== MYO1E (Myosin IE) in Chlorocebus sabaeus ==

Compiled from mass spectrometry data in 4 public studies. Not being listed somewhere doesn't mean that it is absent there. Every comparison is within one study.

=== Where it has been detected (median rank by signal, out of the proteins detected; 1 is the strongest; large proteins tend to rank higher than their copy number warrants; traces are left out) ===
* Vero E6 cells [rank 1000 of 5100 (2 studies, 710 to 1400)]
* Vero E6 cells (Chlorocebus sabaeus with Severe acute respiratory syndrome coronavirus 2) [rank 1400 of 4400 (3 studies, 830 to 1800)]
* COS-7 cells [rank 2000 of 7900 (1 study)]